**DCTN6 – Dynactin subunit 6-like protein, Equus caballus**

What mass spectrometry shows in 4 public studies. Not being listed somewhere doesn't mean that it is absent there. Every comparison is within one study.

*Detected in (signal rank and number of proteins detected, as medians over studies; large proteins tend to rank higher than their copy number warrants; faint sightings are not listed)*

  left atrium | #1700 of 3100 (3 studies, 1300 to 3000)
  superficial digital flexor tendon | #2200 of 4600 (1 study)
  common digital extensor tendon | #2100 of 3800 (1 study)
  right atrium | #2200 of 3900 (2 studies, 1600 to 2800)
  left ventricle | #2400 of 3600 (2 studies, 1800 to 3000)
  deep digital flexor tendon | #2600 of 3900 (1 study)
  right ventricle | #3100 of 4600 (1 study)